Proteins co-purifying with FLAG-tagged perilipin 5 lacking its C-terminal residues 461–463 from human AC16 cardiomyocyte-derived cells, compared with a β-galactosidase control bait [1-230 of 460]

Perilipin 5 (PLIN5) coats lipid droplets and tethers mitochondria to them through its extreme C-terminus. The variant studied here lacks residues 461–463, a terminal Leu-Asp-Phe motif, which abolishes mitochondrial tethering while keeping binding to the lipase ATGL. FLAG-tagged truncated PLIN5 or FLAG-tagged bacterial β-galactosidase was stably expressed in human AC16 cardiomyocyte-derived cells. The baits were pulled down with anti-FLAG beads, and co-purifying proteins were measured by label-free data-independent mass spectrometry.

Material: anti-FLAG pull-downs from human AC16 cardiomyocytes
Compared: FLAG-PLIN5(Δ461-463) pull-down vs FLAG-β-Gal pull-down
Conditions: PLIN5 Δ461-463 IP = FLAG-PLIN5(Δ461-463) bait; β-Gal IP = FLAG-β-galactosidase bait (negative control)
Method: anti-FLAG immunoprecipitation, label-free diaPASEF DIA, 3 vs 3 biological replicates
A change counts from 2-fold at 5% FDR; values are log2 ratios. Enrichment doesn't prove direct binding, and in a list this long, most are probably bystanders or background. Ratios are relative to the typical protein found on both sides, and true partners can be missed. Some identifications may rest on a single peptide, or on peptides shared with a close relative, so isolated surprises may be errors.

Of 1966 proteins compared, 460 were enriched.

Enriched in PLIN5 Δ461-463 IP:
{"gene": "CKAP4", "log2 fold change": "+7.3", "consistent replicates": "3/3", "q": "2e-07"}
{"gene": "SURF4", "log2 fold change": "+4.5", "consistent replicates": "3/3", "q": 0.0004}
{"gene": "USP11", "log2 fold change": "+4.5", "consistent replicates": "3/3", "q": "9e-05"}
{"gene": "H1-4", "log2 fold change": "+4.1", "consistent replicates": "3/3", "q": 0.002}
{"gene": "SRPRB", "log2 fold change": "+4.1", "consistent replicates": "3/3", "q": "4e-05"}
{"gene": "VAPA", "log2 fold change": "+3.9", "consistent replicates": "3/3", "q": "8e-05"}
{"gene": "ATP5MK", "log2 fold change": "+3.8", "consistent replicates": "3/3", "q": 0.002}
{"gene": "ABHD12", "log2 fold change": "+3.7", "consistent replicates": "3/3", "q": 0.0001}
{"gene": "HSPH1", "log2 fold change": "+3.4", "consistent replicates": "3/3", "q": "1e-05"}
{"gene": "HSPA4", "log2 fold change": "+3.3", "consistent replicates": "3/3", "q": 0.0004}
{"gene": "HSPA1A", "log2 fold change": "+3.2", "consistent replicates": "3/3", "q": "1e-05"}
{"gene": "HACD3", "log2 fold change": "+3.2", "consistent replicates": "3/3", "q": 0.001}
{"gene": "STOM", "log2 fold change": "+3.2", "consistent replicates": "3/3", "q": "1e-05"}
{"gene": "PSMA4", "log2 fold change": "+3.0", "consistent replicates": "3/3", "q": 0.004}
{"gene": "HSPA8", "log2 fold change": "+3.0", "consistent replicates": "3/3", "q": 0.0001}
{"gene": "HSPA2", "log2 fold change": "+2.9", "consistent replicates": "3/3", "q": 0.01}
{"gene": "CNN2", "log2 fold change": "+2.8", "consistent replicates": "3/3", "q": 0.0008}
{"gene": "SRRM2", "log2 fold change": "+2.7", "consistent replicates": "3/3", "q": 0.006}
{"gene": "TPM2", "log2 fold change": "+2.6", "consistent replicates": "3/3", "q": 0.0003}
{"gene": "CAVIN1", "log2 fold change": "+2.6", "consistent replicates": "3/3", "q": 0.0002}
{"gene": "GOLT1B", "log2 fold change": "+2.6", "consistent replicates": "3/3", "q": 0.04}
{"gene": "CBX1", "log2 fold change": "+2.6", "consistent replicates": "3/3", "q": 0.001}
{"gene": "SLC2A1", "log2 fold change": "+2.5", "consistent replicates": "3/3", "q": 0.002}
{"gene": "DPY19L1", "log2 fold change": "+2.4", "consistent replicates": "3/3", "q": 0.001}
{"gene": "TRA2B", "log2 fold change": "+2.4", "consistent replicates": "3/3", "q": "9e-05"}
{"gene": "FMR1", "log2 fold change": "+2.3", "consistent replicates": "3/3", "q": 0.0003}
{"gene": "YIPF5", "log2 fold change": "+2.3", "consistent replicates": "3/3", "q": 0.003}
{"gene": "TRA2A", "log2 fold change": "+2.3", "consistent replicates": "3/3", "q": 0.0004}
{"gene": "RPL10", "log2 fold change": "+2.3", "consistent replicates": "3/3", "q": 0.002}
{"gene": "SLTM", "log2 fold change": "+2.1", "consistent replicates": "3/3", "q": 0.02}
{"gene": "FXR1", "log2 fold change": "+2.1", "consistent replicates": "3/3", "q": 0.0003}
{"gene": "LGALS1", "log2 fold change": "+2.1", "consistent replicates": "3/3", "q": 0.01}
{"gene": "ACSL3", "log2 fold change": "+2.1", "consistent replicates": "3/3", "q": 0.0001}
{"gene": "ERLIN1", "log2 fold change": "+2.0", "consistent replicates": "3/3", "q": 0.009}
{"gene": "KRTCAP2", "log2 fold change": "+2.0", "consistent replicates": "3/3", "q": 0.003}
{"gene": "PFN2", "log2 fold change": "+1.9", "consistent replicates": "3/3", "q": 0.01}
{"gene": "PHF5A", "log2 fold change": "+1.9", "consistent replicates": "3/3", "q": 0.005}
{"gene": "MBOAT7", "log2 fold change": "+1.9", "consistent replicates": "3/3", "q": 0.0004}
{"gene": "ATG13", "log2 fold change": "+1.9", "consistent replicates": "3/3", "q": 0.002}
{"gene": "MRPL37", "log2 fold change": "+1.8", "consistent replicates": "3/3", "q": 0.03}
{"gene": "CD44", "log2 fold change": "+1.8", "consistent replicates": "3/3", "q": 0.008}
{"gene": "SRSF1", "log2 fold change": "+1.8", "consistent replicates": "3/3", "q": 0.0002}
{"gene": "FXR2", "log2 fold change": "+1.8", "consistent replicates": "3/3", "q": 0.008}
{"gene": "RPL27A", "log2 fold change": "+1.8", "consistent replicates": "3/3", "q": 0.002}
{"gene": "ACAT1", "log2 fold change": "+1.8", "consistent replicates": "3/3", "q": 0.0009}
{"gene": "SLC25A5", "log2 fold change": "+1.8", "consistent replicates": "3/3", "q": 0.0001}
{"gene": "RPL18", "log2 fold change": "+1.8", "consistent replicates": "3/3", "q": 0.002}
{"gene": "HNRNPC", "log2 fold change": "+1.8", "consistent replicates": "3/3", "q": 0.0006}
{"gene": "SRSF6", "log2 fold change": "+1.7", "consistent replicates": "3/3", "q": 0.0007}
{"gene": "SMN1", "log2 fold change": "+1.7", "consistent replicates": "3/3", "q": 0.04}
{"gene": "RPS9", "log2 fold change": "+1.7", "consistent replicates": "3/3", "q": 0.0003}
{"gene": "SRSF3", "log2 fold change": "+1.7", "consistent replicates": "3/3", "q": 0.007}
{"gene": "SLC7A5", "log2 fold change": "+1.7", "consistent replicates": "3/3", "q": 0.006}
{"gene": "ATP1A1", "log2 fold change": "+1.7", "consistent replicates": "3/3", "q": 0.001}
{"gene": "RPL23", "log2 fold change": "+1.7", "consistent replicates": "3/3", "q": 0.0004}
{"gene": "VAPB", "log2 fold change": "+1.7", "consistent replicates": "3/3", "q": 0.04}
{"gene": "ATP2A2", "log2 fold change": "+1.7", "consistent replicates": "3/3", "q": 0.003}
{"gene": "NCBP1", "log2 fold change": "+1.7", "consistent replicates": "3/3", "q": 0.003}
{"gene": "ELOVL1", "log2 fold change": "+1.6", "consistent replicates": "3/3", "q": 0.008}
{"gene": "SLC27A4", "log2 fold change": "+1.6", "consistent replicates": "3/3", "q": 0.005}
{"gene": "HSPBP1", "log2 fold change": "+1.6", "consistent replicates": "3/3", "q": 0.002}
{"gene": "PCGF6", "log2 fold change": "+1.6", "consistent replicates": "3/3", "q": 0.01}
{"gene": "RPS20", "log2 fold change": "+1.6", "consistent replicates": "3/3", "q": 0.001}
{"gene": "SLC25A3", "log2 fold change": "+1.6", "consistent replicates": "3/3", "q": 0.001}
{"gene": "EIF2AK2", "log2 fold change": "+1.6", "consistent replicates": "3/3", "q": 0.02}
{"gene": "SRSF9", "log2 fold change": "+1.6", "consistent replicates": "3/3", "q": 0.0002}
{"gene": "CAV2", "log2 fold change": "+1.6", "consistent replicates": "3/3", "q": 0.0005}
{"gene": "WDR77", "log2 fold change": "+1.6", "consistent replicates": "3/3", "q": 0.008}
{"gene": "TMEM165", "log2 fold change": "+1.6", "consistent replicates": "3/3", "q": 0.02}
{"gene": "CAV1", "log2 fold change": "+1.6", "consistent replicates": "3/3", "q": 0.002}
{"gene": "GOLGA3", "log2 fold change": "+1.6", "consistent replicates": "3/3", "q": 0.0002}
{"gene": "NDUFS7", "log2 fold change": "+1.5", "consistent replicates": "3/3", "q": 0.02}
{"gene": "RPN1", "log2 fold change": "+1.5", "consistent replicates": "3/3", "q": 0.001}
{"gene": "SNRPA1", "log2 fold change": "+1.5", "consistent replicates": "3/3", "q": 0.006}
{"gene": "RPS6", "log2 fold change": "+1.5", "consistent replicates": "3/3", "q": 0.004}
{"gene": "SAMM50", "log2 fold change": "+1.5", "consistent replicates": "3/3", "q": 0.003}
{"gene": "HSPA9", "log2 fold change": "+1.5", "consistent replicates": "3/3", "q": 0.0003}
{"gene": "ACTB", "log2 fold change": "+1.5", "consistent replicates": "3/3", "q": 0.002}
{"gene": "FHL2", "log2 fold change": "+1.5", "consistent replicates": "3/3", "q": 0.002}
{"gene": "SLC16A3", "log2 fold change": "+1.5", "consistent replicates": "3/3", "q": 0.0008}
{"gene": "QPCTL", "log2 fold change": "+1.5", "consistent replicates": "3/3", "q": 0.002}
{"gene": "SFXN3", "log2 fold change": "+1.5", "consistent replicates": "3/3", "q": 0.004}
{"gene": "H1-2", "log2 fold change": "+1.5", "consistent replicates": "3/3", "q": 0.01}
{"gene": "SYF2", "log2 fold change": "+1.4", "consistent replicates": "3/3", "q": 0.04}
{"gene": "ADAR", "log2 fold change": "+1.4", "consistent replicates": "3/3", "q": 0.05}
{"gene": "RPS25", "log2 fold change": "+1.4", "consistent replicates": "3/3", "q": 0.03}
{"gene": "VIM", "log2 fold change": "+1.4", "consistent replicates": "3/3", "q": 0.008}
{"gene": "YME1L1", "log2 fold change": "+1.4", "consistent replicates": "3/3", "q": 0.02}
{"gene": "RPL14", "log2 fold change": "+1.4", "consistent replicates": "3/3", "q": 0.02}
{"gene": "NSL1", "log2 fold change": "+1.3", "consistent replicates": "3/3", "q": 0.04}
{"gene": "EIF4A3", "log2 fold change": "+1.3", "consistent replicates": "3/3", "q": 0.001}
{"gene": "SLC3A2", "log2 fold change": "+1.3", "consistent replicates": "3/3", "q": 0.04}
{"gene": "RPL13", "log2 fold change": "+1.3", "consistent replicates": "3/3", "q": 0.02}
{"gene": "CNP", "log2 fold change": "+1.3", "consistent replicates": "3/3", "q": 0.02}
{"gene": "RBM8A", "log2 fold change": "+1.3", "consistent replicates": "3/3", "q": 0.005}
{"gene": "TPM3", "log2 fold change": "+1.3", "consistent replicates": "3/3", "q": 0.002}
{"gene": "FN1", "log2 fold change": "+1.3", "consistent replicates": "3/3", "q": 0.01}
{"gene": "RPL11", "log2 fold change": "+1.3", "consistent replicates": "3/3", "q": 0.03}
{"gene": "NDUFV1", "log2 fold change": "+1.3", "consistent replicates": "3/3", "q": 0.01}
{"gene": "MTCH2", "log2 fold change": "+1.3", "consistent replicates": "3/3", "q": 0.009}
{"gene": "MYH9", "log2 fold change": "+1.3", "consistent replicates": "3/3", "q": 0.01}
{"gene": "SRSF4", "log2 fold change": "+1.3", "consistent replicates": "3/3", "q": 0.003}
{"gene": "SEC61A1", "log2 fold change": "+1.3", "consistent replicates": "3/3", "q": 0.01}
{"gene": "MTCH1", "log2 fold change": "+1.3", "consistent replicates": "3/3", "q": 0.004}
{"gene": "TPM1", "log2 fold change": "+1.2", "consistent replicates": "3/3", "q": 0.002}
{"gene": "RPS28", "log2 fold change": "+1.2", "consistent replicates": "3/3", "q": 0.003}
{"gene": "SRSF7", "log2 fold change": "+1.2", "consistent replicates": "3/3", "q": 0.002}
{"gene": "KDELR1", "log2 fold change": "+1.2", "consistent replicates": "3/3", "q": 0.001}
{"gene": "NCL", "log2 fold change": "+1.2", "consistent replicates": "3/3", "q": 0.003}
{"gene": "NDUFS3", "log2 fold change": "+1.2", "consistent replicates": "3/3", "q": 0.02}
{"gene": "CEPT1", "log2 fold change": "+1.2", "consistent replicates": "3/3", "q": 0.006}
{"gene": "MAP2K2", "log2 fold change": "+1.2", "consistent replicates": "3/3", "q": 0.04}
{"gene": "ACIN1", "log2 fold change": "+1.2", "consistent replicates": "3/3", "q": 0.005}
{"gene": "PRDX4", "log2 fold change": "+1.2", "consistent replicates": "3/3", "q": 0.02}
{"gene": "RAN", "log2 fold change": "+1.2", "consistent replicates": "3/3", "q": 0.002}

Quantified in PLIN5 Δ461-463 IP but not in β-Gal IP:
{"gene": "VDAC2", "replicates detected": "3/3"}
{"gene": "GALNT2", "replicates detected": "3/3"}
{"gene": "GPX8", "replicates detected": "3/3"}
{"gene": "SAPCD2", "replicates detected": "3/3"}
{"gene": "THEM6", "replicates detected": "3/3"}
{"gene": "TMCO1", "replicates detected": "3/3"}
{"gene": "SRSF2", "replicates detected": "3/3"}
{"gene": "RPL34", "replicates detected": "3/3"}
{"gene": "QSOX2", "replicates detected": "3/3"}
{"gene": "RAC1", "replicates detected": "3/3"}
{"gene": "PRAF2", "replicates detected": "3/3"}
{"gene": "SLC35B2", "replicates detected": "3/3"}
{"gene": "CNIH4", "replicates detected": "3/3"}
{"gene": "SRPRA", "replicates detected": "3/3"}
{"gene": "CTSB", "replicates detected": "3/3"}
{"gene": "BSG", "replicates detected": "3/3"}
{"gene": "MUL1", "replicates detected": "3/3"}
{"gene": "HM13", "replicates detected": "3/3"}
{"gene": "THOC3", "replicates detected": "3/3"}
{"gene": "RMDN3", "replicates detected": "3/3"}
{"gene": "KRAS", "replicates detected": "3/3"}
{"gene": "TCEAL1", "replicates detected": "3/3"}
{"gene": "SDHB", "replicates detected": "3/3"}
{"gene": "TMEM109", "replicates detected": "3/3"}
{"gene": "RHOA", "replicates detected": "3/3"}
{"gene": "FAM234A", "replicates detected": "3/3"}
{"gene": "MAGOHB", "replicates detected": "3/3"}
{"gene": "TMED1", "replicates detected": "3/3"}
{"gene": "SSR1", "replicates detected": "3/3"}
{"gene": "RFLNB", "replicates detected": "3/3"}
{"gene": "TOMM20", "replicates detected": "3/3"}
{"gene": "PDLIM1", "replicates detected": "3/3"}
{"gene": "SCD", "replicates detected": "3/3"}
{"gene": "MLEC", "replicates detected": "3/3"}
{"gene": "BOLA2", "replicates detected": "3/3"}
{"gene": "EI24", "replicates detected": "3/3"}
{"gene": "MTHFD2", "replicates detected": "3/3"}
{"gene": "SDC4", "replicates detected": "3/3"}
{"gene": "RPL36", "replicates detected": "3/3"}
{"gene": "NDUFB4", "replicates detected": "3/3"}
{"gene": "LRRC59", "replicates detected": "3/3"}
{"gene": "PTK7", "replicates detected": "3/3"}
{"gene": "TAPBP", "replicates detected": "3/3"}
{"gene": "L3MBTL2", "replicates detected": "3/3"}
{"gene": "SCO1", "replicates detected": "3/3"}
{"gene": "DERL2", "replicates detected": "3/3"}
{"gene": "PIP4P1", "replicates detected": "3/3"}
{"gene": "PNO1", "replicates detected": "3/3"}
{"gene": "SLC30A7", "replicates detected": "3/3"}
{"gene": "EXOSC1", "replicates detected": "3/3"}
{"gene": "ARL8A", "replicates detected": "3/3"}
{"gene": "LMF2", "replicates detected": "3/3"}
{"gene": "CBLL1", "replicates detected": "3/3"}
{"gene": "SDC2", "replicates detected": "3/3"}
{"gene": "LMAN1", "replicates detected": "3/3"}
{"gene": "MAPK1", "replicates detected": "3/3"}
{"gene": "SEC63", "replicates detected": "3/3"}
{"gene": "PREB", "replicates detected": "3/3"}
{"gene": "MAP1LC3B2", "replicates detected": "3/3"}
{"gene": "TOMM40", "replicates detected": "3/3"}
{"gene": "PGRMC1", "replicates detected": "3/3"}
{"gene": "GLCE", "replicates detected": "3/3"}
{"gene": "DCTN3", "replicates detected": "3/3"}
{"gene": "ERG28", "replicates detected": "3/3"}
{"gene": "TMEM97", "replicates detected": "3/3"}
{"gene": "PPIB", "replicates detected": "3/3"}
{"gene": "RAB5C", "replicates detected": "3/3"}
{"gene": "TM9SF3", "replicates detected": "3/3"}
{"gene": "SLC25A22", "replicates detected": "3/3"}
{"gene": "PEX11B", "replicates detected": "3/3"}
{"gene": "STARD3NL", "replicates detected": "3/3"}
{"gene": "SPNS1", "replicates detected": "3/3"}
{"gene": "DENR", "replicates detected": "3/3"}
{"gene": "EIF5A", "replicates detected": "3/3"}
{"gene": "RAB32", "replicates detected": "3/3"}
{"gene": "LRRFIP2", "replicates detected": "3/3"}
{"gene": "HSD17B12", "replicates detected": "3/3"}
{"gene": "MYADM", "replicates detected": "3/3"}
{"gene": "GLRX", "replicates detected": "3/3"}
{"gene": "RAD23B", "replicates detected": "3/3"}
{"gene": "EIF2S1", "replicates detected": "3/3"}
{"gene": "IKBIP", "replicates detected": "3/3"}
{"gene": "RHEB", "replicates detected": "3/3"}
{"gene": "LANCL1", "replicates detected": "3/3"}
{"gene": "PHF6", "replicates detected": "3/3"}
{"gene": "ARL8B", "replicates detected": "3/3"}
{"gene": "HAX1", "replicates detected": "3/3"}
{"gene": "MRPL39", "replicates detected": "3/3"}
{"gene": "SKIC2", "replicates detected": "3/3"}
{"gene": "VPS4B", "replicates detected": "3/3"}
{"gene": "WDTC1", "replicates detected": "3/3"}
{"gene": "ITGB1", "replicates detected": "3/3"}
{"gene": "CCN1", "replicates detected": "3/3"}
{"gene": "AGPAT3", "replicates detected": "3/3"}
{"gene": "PLOD3", "replicates detected": "3/3"}
{"gene": "FKBP8", "replicates detected": "3/3"}
{"gene": "MTHFD1L", "replicates detected": "3/3"}
{"gene": "MRPL3", "replicates detected": "3/3"}
{"gene": "SOAT1", "replicates detected": "3/3"}
{"gene": "RMI2", "replicates detected": "3/3"}
{"gene": "MRPL47", "replicates detected": "3/3"}
{"gene": "YKT6", "replicates detected": "3/3"}
{"gene": "SYPL1", "replicates detected": "3/3"}
{"gene": "ZC3H13", "replicates detected": "3/3"}
{"gene": "LSM6", "replicates detected": "3/3"}
{"gene": "DDX23", "replicates detected": "3/3"}
{"gene": "AGK", "replicates detected": "3/3"}
{"gene": "RNH1", "replicates detected": "3/3"}
{"gene": "PNPLA2", "replicates detected": "3/3"}
{"gene": "FRG1", "replicates detected": "3/3"}
{"gene": "STX5", "replicates detected": "3/3"}
{"gene": "GAR1", "replicates detected": "3/3"}
{"gene": "SLC30A1", "replicates detected": "3/3"}
{"gene": "ERGIC3", "replicates detected": "3/3"}
{"gene": "MRTO4", "replicates detected": "3/3"}

The truncated bait still co-purifies the ER membrane proteins CKAP4, SURF4, VAPA and SRPRB, along with VDAC2, so the three-residue deletion leaves much of the interaction network in place. Linker histone H1.4 and several splicing and RNA-binding proteins (SRRM2, TRA2A/B, SRSF2, FMR1) are also enriched. These are common sticky co-purifiers and may not be specific partners.